## Mycolicibacterium smegmatis MSMEG_6343 Phosphoesterase

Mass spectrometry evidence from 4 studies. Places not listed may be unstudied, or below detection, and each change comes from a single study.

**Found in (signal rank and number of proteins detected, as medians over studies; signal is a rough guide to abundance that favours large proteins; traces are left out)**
cultured cells: no. 2100 of 3600 (4 studies, 460 to 2500)

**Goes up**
altRP complement vs ΔaltRP mutant, both zinc-limited [Mycolicibacterium smegmatis mc2155 altRP deletion mutant complemented with altRP in trans cultures vs Mycolicibacterium smegmatis mc2155 altRP operon deletion mutant cultures]: quantified only in Complement zinc-limited (n=3)

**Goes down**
ΔaltRP mutant vs wild type, both zinc-limited [Mycolicibacterium smegmatis mc2155 altRP operon deletion mutant cultures vs Mycolicibacterium smegmatis mc2155 wild-type cultures]: quantified only in WT zinc-limited (n=3)